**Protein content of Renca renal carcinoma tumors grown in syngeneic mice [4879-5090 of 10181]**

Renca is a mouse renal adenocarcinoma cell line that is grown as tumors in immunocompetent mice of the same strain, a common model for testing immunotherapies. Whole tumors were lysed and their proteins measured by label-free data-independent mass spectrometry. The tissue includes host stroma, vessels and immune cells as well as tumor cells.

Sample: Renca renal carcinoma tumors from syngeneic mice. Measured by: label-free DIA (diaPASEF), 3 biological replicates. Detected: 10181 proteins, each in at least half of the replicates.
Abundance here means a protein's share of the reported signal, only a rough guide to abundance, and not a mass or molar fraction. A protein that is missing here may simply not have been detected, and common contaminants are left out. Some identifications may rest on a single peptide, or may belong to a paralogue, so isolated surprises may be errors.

rank	gene	protein_name	abundance (ppm)
4879	Numbl	Numb-like protein	16
4880	Lama5	Laminin subunit alpha-5	16
4881	Mdc1	Mediator of DNA damage checkpoint protein 1	16
4882	Urm1	Ubiquitin-related modifier 1	16
4883	P01680	Ig kappa chain V-IV region S107B	16
4884	Ttc38	Tetratricopeptide repeat protein 38	16
4885	Angptl2	Angiopoietin-related protein 2	16
4886	Wtap	Pre-mRNA-splicing regulator WTAP	16
4887	Srd5a3	Polyprenal reductase	16
4888	Npm3	Nucleoplasmin-3	16
4889	Ppil3	Peptidyl-prolyl cis-trans isomerase-like 3	16
4890	Nectin2	Nectin-2	16
4891	Smyd5	Protein-lysine N-trimethyltransferase SMYD5	16
4892	Abhd5	1-acylglycerol-3-phosphate O-acyltransferase ABHD5	16
4893	Galnt7	N-acetylgalactosaminyltransferase 7	16
4894	Ankzf1	tRNA endonuclease ANKZF1	16
4895	Rfc1	Replication factor C subunit 1	16
4896	Raf1	RAF proto-oncogene serine/threonine-protein kinase	15
4897	Haus5	HAUS augmin-like complex subunit 5	15
4898	Ctdsp1	Carboxy-terminal domain RNA polymerase II polypeptide A small phosphatase 1	15
4899	Dapk3	Death-associated protein kinase 3	15
4900	Rrp15	RRP15-like protein	15
4901	Hemk2	Methyltransferase HEMK2	15
4902	Tnip1	TNFAIP3-interacting protein 1	15
4903	Ep300	Histone acetyltransferase p300	15
4904	Pdpr	Pyruvate dehydrogenase phosphatase regulatory subunit, mitochondrial	15
4905	Apobr	Apolipoprotein B receptor	15
4906	Mttp	Microsomal triglyceride transfer protein large subunit	15
4907	Tom1l1	TOM1-like protein 1	15
4908	Mon1b	Vacuolar fusion protein MON1 homolog B	15
4909	Pitpnc1	Cytoplasmic phosphatidylinositol transfer protein 1	15
4910	Znf800	Zinc finger protein 800	15
4911	Daglb	Diacylglycerol lipase-beta	15
4912	Scrn2	Secernin-2	15
4913	Clybl	Citramalyl-CoA lyase, mitochondrial	15
4914	Gtf2e2	General transcription factor IIE subunit 2	15
4915	Rnase4	Ribonuclease 4	15
4916	Tpx2	Targeting protein for Xklp2	15
4917	Chchd2	Coiled-coil-helix-coiled-coil-helix domain-containing protein 2	15
4918	Vps8	Vacuolar protein sorting-associated protein 8 homolog	15
4919	Bet1l	BET1-like protein	15
4920	Atp11c	Phospholipid-transporting ATPase 11C	15
4921	Mtmr9	Myotubularin-related protein 9	15
4922	Brap	BRCA1-associated protein	15
4923	Gemin2	Gem-associated protein 2	15
4924	Pnpla8	Calcium-independent phospholipase A2-gamma	15
4925	Ascc2	Activating signal cointegrator 1 complex subunit 2	15
4926	Tmem131l	Transmembrane protein 131-like	15
4927	Klc2	Kinesin light chain 2	15
4928	Orc5	Origin recognition complex subunit 5	15
4929	Pet117	Protein PET117 homolog, mitochondrial	15
4930	Micos13	MICOS complex subunit MIC13	15
4931	Chuk	Inhibitor of nuclear factor kappa-B kinase subunit alpha	15
4932	Prmt7	Protein arginine N-methyltransferase 7	15
4933	Q9CYI0	Protein Njmu-R1	15
4934	Prxl2b	Prostamide/prostaglandin F synthase	15
4935	Mtmr2	Phosphatidylinositol-3,5-bisphosphate 3-phosphatase MTMR2	15
4936	Akt1s1	Proline-rich AKT1 substrate 1	15
4937	Hps6	BLOC-2 complex member HPS6	15
4938	Tubb3	Tubulin beta-3 chain	15
4939	Znf706	Zinc finger protein 706	15
4940	Urb1	Nucleolar pre-ribosomal-associated protein 1	15
4941	Capn15	Calpain-15	15
4942	Aspm	Abnormal spindle-like microcephaly-associated protein homolog	15
4943	Champ1	Chromosome alignment-maintaining phosphoprotein 1	15
4944	Clasp2	CLIP-associating protein 2	15
4945	Cd5l	CD5 antigen-like	15
4946	Thsd7a	Thrombospondin type-1 domain-containing protein 7A	15
4947	Sacs	Sacsin	15
4948	Engase	Cytosolic endo-beta-N-acetylglucosaminidase	15
4949	Tfe3	Transcription factor E3	15
4950	Txndc15	Thioredoxin domain-containing protein 15	15
4951	Arhgap6	Rho GTPase-activating protein 6	15
4952	Rnf2	E3 ubiquitin-protein ligase RING2	15
4953	Phldb2	Pleckstrin homology-like domain family B member 2	15
4954	Slmap	Sarcolemmal membrane-associated protein	15
4955	Wdr20	WD repeat-containing protein 20	15
4956	Phf6	PHD finger protein 6	15
4957	Dym	Dymeclin	15
4958	Tasor	Protein TASOR	15
4959	Thada	tRNA (32-2'-O)-methyltransferase regulator THADA	15
4960	Plxdc2	Plexin domain-containing protein 2	15
4961	Uvrag	UV radiation resistance-associated protein	15
4962	Dffa	DNA fragmentation factor subunit alpha	15
4963	Nxn	Nucleoredoxin	15
4964	Rgs12	Regulator of G-protein signaling 12	15
4965	Eef1akmt2	EEF1A lysine methyltransferase 2	15
4966	Rdh14	Retinol dehydrogenase 14	15
4967	Arfip2	Arfaptin-2	15
4968	Fam114a1	Protein Noxp20	15
4969	Polr1b	DNA-directed RNA polymerase I subunit RPA2	15
4970	Mgll	Monoglyceride lipase	15
4971	Rnaseh2b	Ribonuclease H2 subunit B	15
4972	Abca4	Retinal-specific phospholipid-transporting ATPase ABCA4	15
4973	Ubiad1	UbiA prenyltransferase domain-containing protein 1	15
4974	Slc30a5	Proton-coupled zinc antiporter SLC30A5	15
4975	Cacul1	CDK2-associated and cullin domain-containing protein 1	15
4976	Atrx	Transcriptional regulator ATRX	15
4977	Lhpp	Phospholysine phosphohistidine inorganic pyrophosphate phosphatase	15
4978	Nde1	Nuclear distribution protein nudE homolog 1	15
4979	Selenoh	Selenoprotein H	15
4980	Rpap1	RNA polymerase II-associated protein 1	15
4981	Gpat3	Glycerol-3-phosphate acyltransferase 3	15
4982	Ttc9c	Tetratricopeptide repeat protein 9C	15
4983	Snx13	Sorting nexin-13	15
4984	Gpld1	Phosphatidylinositol-glycan-specific phospholipase D	15
4985	Zc3h18	Zinc finger CCCH domain-containing protein 18	15
4986	Exoc5	Exocyst complex component 5	15
4987	Basp1	Brain acid soluble protein 1	15
4988	P18528	Ig heavy chain V region 6.96	15
4989	Usp46	Ubiquitin carboxyl-terminal hydrolase 46	15
4990	Hspa1l	Heat shock 70 kDa protein 1-like	15
4991	Suds3	Sin3 histone deacetylase corepressor complex component SDS3	15
4992	Mt2	Metallothionein-2	15
4993	Pex11g	Peroxisomal membrane protein 11C	15
4994	Akirin1	Akirin-1	15
4995	Pank4	4'-phosphopantetheine phosphatase	15
4996	Ifrd1	Interferon-related developmental regulator 1	15
4997	Zng1	Zinc-regulated GTPase metalloprotein activator 1	15
4998	Lgalsl	Galectin-related protein	15
4999	Suz12	Polycomb protein Suz12	15
5000	Tvp23b	Golgi apparatus membrane protein TVP23 homolog B	15
5001	Parp12	Protein mono-ADP-ribosyltransferase PARP12	15
5002	Bcl7c	B-cell CLL/lymphoma 7 protein family member C	15
5003	Carnmt1	Carnosine N-methyltransferase	15
5004	Nlrp10	NACHT, LRR and PYD domains-containing protein 10	15
5005	Ddx10	Probable ATP-dependent RNA helicase DDX10	15
5006	Cox19	Cytochrome c oxidase assembly protein COX19	15
5007	Slc28a2	Sodium/nucleoside cotransporter 2	15
5008	Glt8d2	Glycosyltransferase 8 domain-containing protein 2	15
5009	Copz2	Coatomer subunit zeta-2	15
5010	Aldh1l1	Cytosolic 10-formyltetrahydrofolate dehydrogenase	15
5011	Cetn3	Centrin-3	15
5012	Mtss1	Protein MTSS 1	15
5013	Kif4	Chromosome-associated kinesin KIF4	15
5014	P2ry2	P2Y purinoceptor 2	15
5015	Isca1	Iron-sulfur cluster assembly 1 homolog, mitochondrial	15
5016	Agtpbp1	Cytosolic carboxypeptidase 1	15
5017	Sumf2	Inactive C-alpha-formylglycine-generating enzyme 2	15
5018	Dcun1d5	DCN1-like protein 5	15
5019	C5ar1	C5a anaphylatoxin chemotactic receptor 1	15
5020	Exoc6b	Exocyst complex component 6B	15
5021	Arg2	Arginase-2, mitochondrial	15
5022	Znf385a	Zinc finger protein 385A	14
5023	Dnajb6	DnaJ homolog subfamily B member 6	14
5024	Rap2b	Ras-related protein Rap-2b	14
5025	Mrpl57	Large ribosomal subunit protein mL63	14
5026	Nme7	Nucleoside diphosphate kinase homolog 7	14
5027	P01647	Ig kappa chain V-V region HP 124E1	14
5028	Pstpip1	Proline-serine-threonine phosphatase-interacting protein 1	14
5029	Wdr83	WD repeat domain-containing protein 83	14
5030	Znf414	Zinc finger protein 414	14
5031	Zranb2	Zinc finger Ran-binding domain-containing protein 2	14
5032	Rhob	Rho-related GTP-binding protein RhoB	14
5033	Ccna2	Cyclin-A2	14
5034	Irak4	Interleukin-1 receptor-associated kinase 4	14
5035	Cnp	2',3'-cyclic-nucleotide 3'-phosphodiesterase	14
5036	Wdr41	WD repeat-containing protein 41	14
5037	Coq4	Ubiquinone biosynthesis protein COQ4 homolog, mitochondrial	14
5038	Pex10	Peroxisome biogenesis factor 10	14
5039	Gcfc2	Intron Large complex component GCFC2	14
5040	Aagab	Alpha- and gamma-adaptin-binding protein p34	14
5041	Ptcd2	Pentatricopeptide repeat-containing protein 2, mitochondrial	14
5042	Dph2	2-(3-amino-3-carboxypropyl)histidine synthase subunit 2	14
5043	Swi5	DNA repair protein SWI5 homolog	14
5044	Saraf	Store-operated calcium entry-associated regulatory factor	14
5045	Skap2	Src kinase-associated phosphoprotein 2	14
5046	Nfe2l1	Endoplasmic reticulum membrane sensor NFE2L1	14
5047	Dnajc21	DnaJ homolog subfamily C member 21	14
5048	Pla2g7	Platelet-activating factor acetylhydrolase	14
5049	Polr1g	DNA-directed RNA polymerase I subunit RPA34	14
5050	Cemip2	Cell surface hyaluronidase	14
5051	Znhit3	Zinc finger HIT domain-containing protein 3	14
5052	Zcchc24	Zinc finger CCHC domain-containing protein 24	14
5053	Pld2	Phospholipase D2	14
5054	Myh4	Myosin-4	14
5055	Arhgap18	Rho GTPase-activating protein 18	14
5056	Smyd2	N-lysine methyltransferase SMYD2	14
5057	Slc35a2	UDP-galactose translocator	14
5058	Rab3il1	Guanine nucleotide exchange factor for Rab-3A	14
5059	Ipo13	Importin-13	14
5060	Q9CRC3	UPF0235 protein C15orf40 homolog	14
5061	Speg	Striated muscle-specific serine/threonine-protein kinase	14
5062	Armcx3	Armadillo repeat-containing X-linked protein 3	14
5063	Dph5	Diphthine methyl ester synthase	14
5064	Rsl24d1	Probable ribosome biogenesis protein RLP24	14
5065	Nol8	Nucleolar protein 8	14
5066	Acap1	Arf-GAP with coiled-coil, ANK repeat and PH domain-containing protein 1	14
5067	Ppm1f	Protein phosphatase 1F	14
5068	Commd6	COMM domain-containing protein 6	14
5069	Ckmt2	Creatine kinase S-type, mitochondrial	14
5070	Cyp7b1	Cytochrome P450 7B1	14
5071	Hint3	Adenosine 5'-monophosphoramidase HINT3	14
5072	Ei24	Etoposide-induced protein 2.4	14
5073	Tut7	Terminal uridylyltransferase 7	14
5074	Ppp4r3b	Serine/threonine-protein phosphatase 4 regulatory subunit 3B	14
5075	Lipa	Lysosomal acid lipase/cholesteryl ester hydrolase	14
5076	Rprd2	Regulation of nuclear pre-mRNA domain-containing protein 2	14
5077	Cbr1	Carbonyl reductase [NADPH] 1	14
5078	Rusf1	RUS family member 1	14
5079	Tatdn1	Deoxyribonuclease TATDN1	14
5080	Mindy1	Ubiquitin carboxyl-terminal hydrolase MINDY-1	14
5081	Setx	Probable helicase senataxin	14
5082	Sidt2	SID1 transmembrane family member 2	14
5083	Mitd1	MIT domain-containing protein 1	14
5084	P2ry10	Putative P2Y purinoceptor 10	14
5085	Cldnd1	Claudin domain-containing protein 1	14
5086	Tanc1	Protein TANC1	14
5087	Tgfbr1	TGF-beta receptor type-1	14
5088	Aurkb	Aurora kinase B	14
5089	Ppp2r5b	Serine/threonine-protein phosphatase 2A 56 kDa regulatory subunit beta isoform	14
5090	Pld1	Phospholipase D1	14